Title: Gjb4 (Gap junction beta-4 protein), Mus musculus

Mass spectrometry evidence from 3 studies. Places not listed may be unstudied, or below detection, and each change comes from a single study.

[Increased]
mouse embryonic fibroblast (MEF) cells; osmotic stress (sucrose 450 mosm/L, 24 h) vs control medium, both mock transfected: quantified only in mock osmotic (n=5)
mouse embryonic fibroblast (MEF) cells; osmotic stress (sucrose 450 mosm/L, 24 h) vs control medium, both Bpgm knockdown: quantified only in siBPGM osmotic (n=5)

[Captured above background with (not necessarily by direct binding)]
anti-HA pull-downs from immortalized mouse embryonic fibroblasts; LysoTag lysosome IP vs mock IP, wild-type VPS35: quantified only in WT lysosome IP (n=6)
anti-HA pull-downs from immortalized mouse embryonic fibroblasts; LysoTag lysosome IP vs mock IP, VPS35 D620N: quantified only in D620N lysosome IP (n=6)

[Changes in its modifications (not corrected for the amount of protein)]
Y237 phosphotyrosine (Q02738): mouse NMuMG mammary epithelial cells stably expressing the indicated construct; Fgfr2 lacking exon 18 vs full-length Fgfr2: 1.9x lower (n=3)